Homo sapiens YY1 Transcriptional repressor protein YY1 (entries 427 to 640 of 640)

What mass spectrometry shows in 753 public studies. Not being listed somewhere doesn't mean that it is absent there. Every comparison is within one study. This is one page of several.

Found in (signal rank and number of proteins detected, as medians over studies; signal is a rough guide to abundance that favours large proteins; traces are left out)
- monocyte-derived mature dendritic cells (Homo sapiens with Human alphaherpesvirus 1) — #2700 of 3900 (1 study)
- lentoid bodies — #4100 of 8700 (1 study)
- brain microvascular endothelial cells — #3200 of 5300 (3 studies, 3000 to 3400)
- BT-474 cells — #3400 of 6100 (3 studies, 3400 to 3500)
- OVCAR-8 cells — #3400 of 6000 (1 study)
- MDA-MB-231-LM2 cells — #3300 of 5600 (1 study)
- cortical organoids — #3100 of 4900 (3 studies, 2700 to 3900)
- pancreatic stellate cells — #2900 of 4200 (1 study)
- liver endothelial cells — #4100 of 8400 (1 study)
- kidney endothelial cells — #4100 of 8500 (1 study)
- myotubes — #3100 of 4800 (1 study)
- lung endothelial cells — #4100 of 8500 (1 study)
- iPSC-derived midbrain progenitor cells — #3700 of 6700 (1 study)
- pancreatic stroma — #3300 of 5300 (1 study)
- RC-K8 cells — #4000 of 7800 (1 study)
- lung microvascular endothelial cells — #3100 of 4600 (1 study)
- umbilical vein endothelial cells — #3500 of 5900 (3 studies, 3400 to 4000)
- LS1034 cells — #4100 of 7900 (1 study)
- TT cells — #4200 of 8100 (1 study)
- monocyte-derived macrophages — #3700 of 6300 (2 studies, 3000 to 4300)
- cardiac endothelial cells — #4300 of 8400 (1 study)
- hepatic stellate cells — #3700 of 6400 (1 study)
- SaOS-2 cells — #3900 of 7000 (1 study)
- colorectal adenoma — #3400 of 5200 (2 studies, 3300 to 3500)
- head and neck squamous cell carcinoma tumor — #4500 of 9200 (1 study)
- breast tumor — #3300 of 4900 (3 studies, 1800 to 4200)
- NIH:OVCAR-3 cells — #3300 of 4900 (1 study)
- blood outgrowth endothelial cells — #4300 of 8300 (1 study)
- thoracic aorta — #3900 of 6800 (1 study)
- DKFZ-BT40 cells — #3600 of 5600 (1 study)
- HFFF2 cells — #3900 of 6700 (1 study)
- NCI-H1975 cells — #4300 of 7900 (1 study)
- liver — #4000 of 6600 (4 studies, 3600 to 4700)
- MEG-01 cells — #4200 of 7300 (2 studies, 3300 to 5100)
- iPSC-derived astrocytes — #4100 of 6900 (2 studies, 3700 to 4500)
- kidney cortex — #3900 of 6200 (1 study)
- LNCaP cells — #3900 of 6300 (5 studies, 2200 to 4400)
- pancreatic islets — #4100 of 6900 (1 study)
- prefrontal cortex — #4600 of 8500 (1 study)
- adrenal gland — #3900 of 6300 (1 study)
- brain — #4000 of 6300 (1 study)
- placenta barrier model — #4200 of 7000 (1 study)
- RCC4 cells — #4000 of 6300 (1 study)
- lymphoma cell lines — #4800 of 9100 (1 study)
- bronchial epithelial cells — #3800 of 5500 (1 study)
- esophagus — #3900 of 5900 (2 studies, 3800 to 4100)
- skin fibroblasts — #4100 of 6500 (2 studies, 2600 to 5600)
- kidney tubulointerstitium — #4200 of 6800 (1 study)
- fibroblasts (Homo sapiens with human cytomegalovirus) — #4200 of 6600 (1 study)
- jejunal enterocytes — #4100 of 6200 (1 study)
- HFFF2 cells (Homo sapiens with Human betaherpesvirus 5) — #4300 of 6800 (1 study)
- jejunal enteroids — #4300 of 6700 (1 study)
- COR-L24 cells — #4900 of 8500 (1 study)
- NCI-H292 cells — #4100 of 6000 (1 study)
- enteroids — #4300 of 6300 (1 study)
- hippocampal graft (Homo sapiens with Mus musculus) — #4800 of 7600 (1 study)
- prostate cancer organoids — #4600 of 7100 (1 study)
- jejunal mucosa — #4400 of 6400 (1 study)
- cholangiocytes — #5200 of 7500 (1 study)
- mammary xenograft tumor (Homo sapiens with Mus musculus) — #5500 of 8100 (1 study)

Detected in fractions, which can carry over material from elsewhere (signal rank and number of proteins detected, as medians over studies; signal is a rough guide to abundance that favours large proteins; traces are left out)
- HL-60 cells, nucleus — #130 of 1900 (1 study)
- BEAS-2B cells, nucleus — #380 of 3600 (1 study)
- U2OS cells, nucleus — #570 of 3100 (1 study)
- KBM-7 cells, chromatin — #590 of 3200 (1 study)
- Huh7 cells, nucleus — #680 of 4200 (1 study)
- HAP1 cells, nucleus — #570 of 2400 (1 study)
- glioblastoma cells, mitochondria-associated membranes — #1100 of 7500 (1 study)
- HEK293 cells, Sarkosyl-soluble fraction — #780 of 3300 (1 study)
- HEK293 cells, nucleoplasm — #800 of 3400 (1 study)
- ARH-77 cells, cell surface — #740 of 2500 (1 study)
- HEK293F cells, nucleus — #1100 of 5100 (1 study)
- SU-DHL-5 cells, chromatin — #880 of 3400 (1 study)
- kidney organoids, cellular fraction — #1200 of 4100 (1 study)
- K562 cells, NP-40-soluble fraction — #1400 of 5400 (1 study)
- fibroblasts, nucleus — #1600 of 6600 (1 study)
- fibroblasts, nucleus (Homo sapiens with Murine respirovirus) — #1600 of 6600 (1 study)
- HEK293F cells, cytoplasm — #1700 of 5700 (1 study)

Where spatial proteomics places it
- nucleus — NCI-H1568 cells, NCI-H1975 cells, NCI-H2009 cells, NCI-H727 cells, U2OS cells, HEK293 cells, SGBS preadipocytes, iNeurons
- chromatin — THP-1 cells, CFBE41o- cells, A549 cells

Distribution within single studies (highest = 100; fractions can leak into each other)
- haematopoietic and lymphoid cancer cell lines 100, urinary tract cancer cells 64, bone cancer cell lines 60, upper aerodigestive tract cancer cell lines 60, down to central nervous system cancer cell lines 30
- MCF7 cells 100, LCC2 cells 93, HCC1187 cells 78, HCC70 cells 65, down to BT-549 cells 46
- MCF7 cells 100, CAL-51 cells 89, HCC1143 cells 67, HCC38 cells 65, down to HCC1419 cells 48
- embryoid bodies 100, induced pluripotent stem cells 91, foreskin fibroblasts 51
- embryoid bodies 100, embryonic stem cells 94, foreskin fibroblasts 51
- KG-1a cells 100, RS4;11 cells 91, THP-1 cells 88, ML-2 cells 78, down to SKM-1 cells 46
- A375 cells 100, SH-4 cells 98, RPMI-7951 cells 93, G-361 cells 86, down to SK-MEL-1 cells 39
- SU.86.86 cells 100, KYSE-270 cells 93, TT cells 51, COR-L24 cells 39
- HCT116 cells 100, HEK293T cells 81, U2OS cells 62, RPE1 cells 53
- MCF7 cells 100, Jurkat cells 81, SK-MEL-147 cells 74, A431 cells 68, down to SK-MEL-2 cells 41
- SW1990 cells 100, MIA PaCa-2 cells 69, HPAC cells 60, AsPC-1 cells 51, down to PANC-1 cells 47
- fractions of neural stem cells: nucleus 100, whole 19, cytosol 8

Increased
- human A549 cells; NS1 G184R vs NS1 G184 virus (F103/M106 background): 1.6× (n=6)
- primary human brain astrocytes cultured from healthy cortical tissue; SARS-CoV-2 infection vs mock: 1.4× (n=3)
- primary human brain astrocytes cultured from healthy cortical tissue; HIV-1 and SARS-CoV-2 co-infection vs mock: 1.5× (n=3)
- human DU145 prostate cancer cells; menadione vs untreated: 1.8× (n=4)
- crude chromatin fraction of human HEK293 cells; heat shock vs control: 4.4× (n=3)
- crude chromatin fraction of human HEK293 cells; heat shock followed by recovery vs control: 3.6× (n=3)
- urea-soluble insoluble fraction of human HEK293 cells transfected with huntingtin exon 1 constructs; Httex1 72Q-GFP vs GFP alone: 2× (n=3)
- human HEK293T cells; cysteine-free medium vs complete medium (24 h): 1.6× (n=4)
- human HT-29 colorectal adenocarcinoma cells; 50 µM mitragynine (24 h) vs DMSO vehicle: 2.1× (n=5)
- human Ff-I01 iPSCs differentiated into hepatocyte-like cells in 2D culture; day 4 of differentiation vs day 0 iPSCs: 1.5× (n=2)
- liver tissue from patients with hepatocellular carcinoma; hepatocellular carcinoma tumor vs adjacent non-tumor tissue: 1.5× (n=124)
- early-stage non-small cell lung cancer tumours; large cell neuroendocrine carcinoma vs adenocarcinoma: 1.3× (n=10)
- human MCF-7 breast cancer cells FACS-sorted from 3D spheroids; co-culture with neural progenitor cells vs spheroids alone: 1.9× (n=4)
- CD14+ monocytes purified from human peripheral blood and cultured 4 h in RPMI with 5% FCS; LPS (100 ng/ml, 4 h) vs unstimulated: 1.9× (n=5)
- human PANC-1 pancreatic carcinoma cells; vvDD-IL2 vaccinia virus infection vs mock: 1.3× (n=4)

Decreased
- human 1BR3-hTERT immortalized fibroblasts; 6 Gy irradiation (48 h) vs untreated, in PBRM1 knockout cells: 1.6× (n=2)
- human A375 melanoma cells; CR-1-31-B (10 nM, 36 h) vs DMSO: 1.5× (n=4)
- primary B cells isolated from human peripheral blood and cultured; EBV infection (4 days) vs uninfected: 1.7× (n=3)
- primary B cells isolated from human peripheral blood and cultured; EBV infection (7 days) vs uninfected: 1.7× (n=3)
- primary B cells isolated from human peripheral blood and cultured; EBV infection (14 days) vs uninfected: 1.9× (n=3)
- primary B cells isolated from human peripheral blood and cultured; EBV infection (28 days) vs uninfected: 2× (n=3)
- human BT-549 breast cancer cells vs human MCF-10A breast epithelial cells; BT-549 triple-negative breast cancer cells vs non-tumorigenic MCF-10A cells: 2× (n=9)
- 10-week cortical organoids differentiated from human induced pluripotent stem cells vs human induced pluripotent stem cells (UCLiOO017-A-1 line); cortical organoids (BrainPhys medium) vs undifferentiated iPSCs: 2.2× (n=3)
- normal human dermal fibroblasts cultured in vitro; conversion into adipocyte-like cells vs non-converted fibroblasts: 4.7× (n=6)
- human HCC827 lung adenocarcinoma cells; gefitinib-resistant HCC827/GR vs parental HCC827: 1.8× (n=3)
- human HCCLM3 hepatocellular carcinoma cells; TGFB1 (10 ng/mL, 48 h) vs untreated: 1.7× (n=3)
- human HEK293T cells; MG132 vs DMSO in cysteine-free medium: 1.7× (n=4)
- human HL-60 acute myeloid leukemia cells; venetoclax-azacitidine resistant subline vs parental: 2.4× (n=4)
- NP-40-insoluble fraction of human IMR90 lung fibroblasts; replicative senescent vs proliferative: 1.8× (n=4)
- NP-40-insoluble fraction of human IMR90 lung fibroblasts; replicative senescent vs proliferative, both ATP-supplemented: 1.9× (n=4)
- NP-40-soluble fraction of human IMR90 lung fibroblasts; replicative senescent vs proliferative: 1.5× (n=4)
- NP-40-soluble fraction of human IMR90 lung fibroblasts; replicative senescent vs proliferative, both ATP-supplemented: 1.9× (n=4)
- total lysate of human IMR90 lung fibroblasts; replicative senescent vs proliferative: 1.5× (n=4)
- proliferative early-passage human IMR90 lung fibroblasts; Inflachromene (5 days) vs untreated: 1.6× (n=3)
- induced hepatocytes differentiated from human iPSCs in culture vs human induced pluripotent stem cells; induced hepatocytes vs iPSCs, both control: 1.7× (n=5)
- human hiPSC-derived Ngn2-induced neurons vs human hiPSCs; Ngn2-induced neurons (18 days) vs hiPSCs: 2.1× (n=2)
- H9 human embryonic stem cells differentiating into induced neurons by NGN2 induction; day 2 vs day 0 of neuronal differentiation: 1.3× (n=2)
- H9 human embryonic stem cells differentiating into induced neurons by NGN2 induction; day 4 vs day 0 of neuronal differentiation: 1.4× (n=2)
- H9 human embryonic stem cells differentiating into induced neurons by NGN2 induction; day 6 vs day 0 of neuronal differentiation: 1.5× (n=2)
- H9 human embryonic stem cells differentiating into induced neurons by NGN2 induction; day 8 vs day 0 of neuronal differentiation: 1.4× (n=2); this study has 2 more such comparisons
- human iPSC-derived cells carrying doxycycline-inducible NGN2, cultured feeder-free; day 7 of neuronal induction vs undifferentiated iPSCs: 2.1× (n=3)
- human iPSC-derived cells carrying doxycycline-inducible NGN2, cultured feeder-free; day 14 of neuronal induction vs undifferentiated iPSCs: 2.1× (n=3)
- decellularized extracellular matrix deposited by iPSC-derived cardiac fibroblasts; pro-fibrotic conditions (no bFGF, higher seeding density) vs control (bFGF): 3.7× (n=3)
- human KOLF2.1J iPSCs differentiated into neurons in culture; day 10 of neuronal differentiation vs undifferentiated iPSCs: 1.9× (n=5)
- human KOLF2.1J iPSCs differentiated into neurons in culture; day 14 of neuronal differentiation vs undifferentiated iPSCs: 2.3× (n=5)
- human KOLF2.1J iPSCs differentiated into neurons in culture; day 21 of neuronal differentiation vs undifferentiated iPSCs: 2.5× (n=5)
- human KOLF2.1J iPSCs differentiated into neurons in culture; day 28 of neuronal differentiation vs undifferentiated iPSCs: 2.5× (n=5)
- human NGN3-inducible iPSC-derived neurons (NGN3m line) differentiated in culture; day 5 vs day 3 of doxycycline-induced NGN3 differentiation: 2.2× (n=3)
- human Ff-I01 iPSCs differentiated into hepatocyte-like cells in 2D culture; day 13 of differentiation vs day 0 iPSCs: 2.1× (n=3)
- human Ff-I01 iPSCs differentiated into hepatocyte-like cells in 2D culture; day 17 of differentiation vs day 0 iPSCs: 3.1× (n=2)
- human Ff-I01 iPSCs differentiated into hepatocyte-like cells in 2D culture; day 21 of differentiation vs day 0 iPSCs: 3× (n=3)
- NP-40-soluble proteins of human K562 cells; heat shock (0 h recovery) vs mock shock: 1.4× (n=3)
- NP-40-soluble proteins of human K562 cells; heat shock (1 h recovery) vs mock shock: 1.4× (n=3)
- NP-40-soluble proteins of human K562 cells; heat shock (2 h recovery) vs mock shock: 1.3× (n=3)
- NP-40-soluble proteins of human K562 cells; heat shock (3 h recovery) vs mock shock: 1.4× (n=3)
- human LUHMES cells differentiated towards neurons in culture; day 15 of differentiation vs day 0, wild type: 1.9× (n=3)
- human MCF10A cells; TGF-β1 (10 days) vs untreated: 1.4× (n=2)
- human MCF-7 breast cancer cells; FGF2 (24 h) vs control: 1.9× (n=3)
- human MCF-7 breast cancer cells; FGF4 (24 h) vs control: 2.1× (n=3)
- human MDA-MB-231 breast cancer cells; palbociclib (7 days) vs DMSO, in serum-containing medium: 2.1× (n=2)
- human MDA-MB-231 breast cancer cells; palbociclib (7 days) vs DMSO, serum-free medium for the last 24 h: 2.1× (n=3)
- primary human myotubes differentiated in culture from skeletal muscle myoblasts in serum-free medium; IGF1 supplementation vs none, day 5 of differentiation: 1.7× (n=4)
- primary human myotubes differentiated in culture from skeletal muscle myoblasts in serum-free medium; day 10 vs day 1 of differentiation, without IGF1: 1.8× (n=4)
- primary human myotubes differentiated in culture from skeletal muscle myoblasts in serum-free medium; day 10 vs day 1 of differentiation, with IGF1: 2.2× (n=4)
- human ReNcell neural stem cells differentiated into neurons; day 8 vs day 0 of neuronal induction, 2D culture: 1.5× (n=2)
- human ReNcell neural stem cells differentiated into neurons; day 18 vs day 0 of neuronal induction, 2D culture: 2× (n=2)
- human SH-SY5Y neuroblastoma cells; FT671 vs DMSO, undifferentiated: 2.7× (n=3)
- human SH-SY5Y neuroblastoma cells; differentiation for 10 days vs undifferentiated, wild type: 1.6× (n=3)
- PMA-differentiated human THP-1 macrophages vs human THP-1 cells; PMA-differentiated M0 macrophages vs undifferentiated THP-1 monocytes: 1.6× (n=3)
- human U2OS osteosarcoma cells; Nutlin-3a (24 h) vs DMSO, in RFX7 knock-out cells: 1.5× (n=10)
- human WI-38 fibroblast cells; aging vs control: 1.8×

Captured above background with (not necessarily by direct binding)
- RIME pull-downs from human 42D enzalutamide-resistant prostate cancer cells; ARNTL pull-down vs IgG, enzalutamide-resistant 42D cells: quantified only in ARNTL 42D (n=4)
- anti-His pull-downs from human A549 lung carcinoma cells transfected with GFP-His-tagged constructs; NCAP-GFP-His pull-down vs GFP-His alone, both untreated: 28× (n=3)
- anti-p62 immunoprecipitates from human A549 cells vs IgG control immunoprecipitates from human A549 cells; p62 pull-down vs IgG control, untreated cells: 6.3× (n=4)
- immunoprecipitates from human chronic lymphocytic leukemia cells vs immunoprecipitates from human B-cell lysates; TCL1A antibody pull-down vs IgG isotype control: 3.2× (n=3)
- streptavidin pull-downs of biotinylated proteins from fixed human cultured cells; XIST RNA FISH+ labeling vs control: 3× (n=3)
- chromatin immunoprecipitates from doxycycline-induced human H9-TCF7L1 embryonic stem cells; anti-FLAG (FLAG-TCF7L1) pull-down vs IgG control: quantified only in FLAG-TCF7L1 (n=3)
- anti-Strep pull-downs from human HEK293 Flp-In T-REx cells inducibly expressing SH-tagged bait; SH-SZT2 pull-down (starved) vs SH-GFP pull-down: 190× (n=6)
- APEX proximity-labelling streptavidin pull-downs from human HEK293 cells expressing mu-opioid receptor; EYA4-APEX vs cytosolic APEX: 12× (n=3)
- streptavidin pull-downs of biotinylated proteins from human HEK293T cells; N-terminal BirA-PAX3-FOXO1 proximity labelling vs BirA alone: 2.8× (n=4)
- native mononucleosome chromatin immunoprecipitates from human HEK293T cells; VPS72 antibody IP vs GFP antibody IP: quantified only in VPS72 IP (n=2)
- anti-FLAG pull-downs from human HEK293T cells; NUDT5-3xFlag pull-down vs untagged control pull-down: 2.6× (n=3, technical repeats)
- centrosome-bait immunoprecipitates from iPSC-derived human neural stem cells (day 15); CEP63 pull-down vs no-antibody control, DMSO-treated: quantified only in CEP63 DMSO (n=4)
- RNA-binding protein pull-downs from human Jurkat T cells co-incubated with EVs from RBE cells; EV RNA-tagged pull-down vs control, 3 h co-incubation: quantified only in EV RNA 3 h (n=3)
- RIME pull-downs from human LNCaP prostate cancer cells; ARNTL pull-down vs IgG, cells in FBS: quantified only in ARNTL FBS (n=4)
- RIME pull-downs from human LNCaP prostate cancer cells; ARNTL pull-down vs IgG, cells treated with enzalutamide for 48 h: quantified only in ARNTL enzalutamide (n=4)
- anti-Flag BAR pull-downs from human MCF7-Tet-Off cells with inducible ERα-Flag; ERα-Flag BAR without doxycycline vs with doxycycline (ERα-Flag silenced): 6.7× (n=3)
- BAR pull-downs from human MCF7 cells; ERα BAR vs no-primary-antibody control: quantified only in ERα BAR (n=3)
- RIME pull-downs from human MCF-7 cells; TRIM24 pull-down vs IgG: quantified only in MCF-7 TRIM24 (n=4)
- His6-tagged bait pull-downs on m-IMAC columns from human MCF-7 cell lysate; His6-Max pull-down vs His6-GFP control pull-down: 4.6× (n=3, technical repeats)
- streptavidin pull-downs of biotinylated proteins from human MRC-5/hTERT lung fibroblasts expressing TurboID fusions; IRF9-TurboID vs TurboID-GFP, both with IFN-α2 for 20 min: quantified only in IRF9 20 min (n=3)
- streptavidin pull-downs of biotinylated proteins from human MRC-5/hTERT lung fibroblasts expressing TurboID fusions; IRF9-TurboID vs TurboID-GFP, both with IFN-α2 for 120 min: quantified only in IRF9 120 min (n=3)
- anti-IgG, anti-CXXC1 and anti-SETD1 immunoprecipitations from human multiple myeloma cells; CXXC1 pull-down vs IgG control: quantified only in CXXC1 IP (n=4)
- neutravidin pull-downs of biotinylated proteins from human NB4 cells expressing BirA ligase; C/EBPα p42-BirA vs BirA alone: 2.9× (n=8)
- neutravidin pull-downs of biotinylated proteins from human NB4 cells expressing BirA ligase; C/EBPα p30-BirA vs BirA alone: 3.4× (n=4)
- nucleic acid affinity pull-downs from lysates of human THP-1 cells; double-stranded ISD vs single-stranded ISD DNA: quantified only in dsISD DNA (n=3)

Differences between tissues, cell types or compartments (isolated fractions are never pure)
- Homo sapiens CD4+ T cells; nucleus vs cytosol, resting cells: 4.7× higher (n=3)
- Homo sapiens cultured cells; nucleus vs cytoplasm in mock-infected cells: 6.1× higher (n=4)
- Homo sapiens; fibroblasts vs iPSCs: 1.7× lower (n=3)
- Homo sapiens; foreskin fibroblasts vs H9 embryonic stem cells: 1.8× lower (n=3)
- Homo sapiens; foreskin fibroblasts vs HS980 embryonic stem cells: 1.7× lower (n=3)
- Homo sapiens HEK293F cells; nuclear fraction vs cytoplasmic fraction: 2× higher (n=4)
- human HEK293T cells expressing cleavable epitope-tagged SEC61b; microsomes vs cell lysate: 1.5× lower (n=3)
- sorted cells of the IDH1-mutant astrocytoma-derived line LGG275 after growth factor withdrawal; CD44-negative GLAST-negative oligodendrocyte-like cells vs CD44-positive GLAST-positive astrocyte-like cells: 1.8× higher (n=3)
- human neural stem cells; nucleus vs whole cell input: 4.1× higher (n=4)
- human neural stem cells; nucleus vs cytosol: 9.7× higher (n=4)
- Homo sapiens; hSYN1::dTomato+ neurons vs SOX2::EGFP+ progenitors at day 120: 1.3× lower (n=3)
- Homo sapiens; RKO cells vs iPSCs: 1.4× lower (n=3)
- Homo sapiens; whole adipose tissue vs stromal vascular fraction: 4.1× lower (n=7)

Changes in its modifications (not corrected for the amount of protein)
- K305 acetylation (P25490): human HAP1 cells; HDAC3 knockout with catalytically inactive HDAC3 vs wild type: 1.4× higher (n=3)
- K362 acetylation (P25490): human HAP1 cells; HDAC3 knockout with catalytically inactive HDAC3 vs wild type: 1.4× higher (n=3)
- S118 phosphorylation (P25490): human pancreatic islets from an organ donor; GLP-1 (100 nM) vs buffer with 10 mM glucose: 6.3× higher (n=4)
- S118 phosphorylation (P25490): human RPE1 epithelial cells; DYRK1B-SFB overexpression (doxycycline, 36 h) vs DYRK1B control line: 1.8× higher (n=2)
- S159 phosphorylation (P25490): human PANC-1 pancreatic carcinoma cells; vvDD-IL2 vaccinia virus infection vs mock: 11× higher (n=4)
- S165 phosphorylation (P25490): human PANC-1 pancreatic carcinoma cells; vvDD-IL2 vaccinia virus infection vs mock: 5.8× higher (n=4)
- S166 phosphorylation (P25490): human PANC-1 pancreatic carcinoma cells; vvDD-IL2 vaccinia virus infection vs mock: 6.9× higher (n=4)
- S247 phosphorylation (P25490): human OE19 oesophageal adenocarcinoma cells; lapatinib (24 h) vs DMSO: 5.2× lower (n=3)
- S247 phosphorylation (P25490): differentiated human SGBS adipocytes at day 12; 2 µM rosiglitazone vs solvent control: 2.1× higher (n=4)
- T348 phosphorylation (P25490): human BE(2)-C MYCN-amplified neuroblastoma cells; vincristine vs untreated: 4.3× higher (n=3)
- T348 phosphorylation (P25490): human BL-2 Burkitt lymphoma cells; 30 min anti-IgM stimulation vs unstimulated, both with DMSO solvent: 5.5× lower (n=2)
- T348 phosphorylation (P25490): human HCT116 cells; Salmonella infection (2 h) vs uninfected: 2.8× lower (n=3)
- T378 phosphorylation (P25490): human BL-2 Burkitt lymphoma cells; 30 min anti-IgM stimulation vs unstimulated, both with DMSO solvent: 2.9× lower (n=2)
- T378 phosphorylation (P25490): human MIA PaCa-2 pancreatic cancer cells; MRTX1257 (24 h) vs DMSO: 1.5× lower (n=4)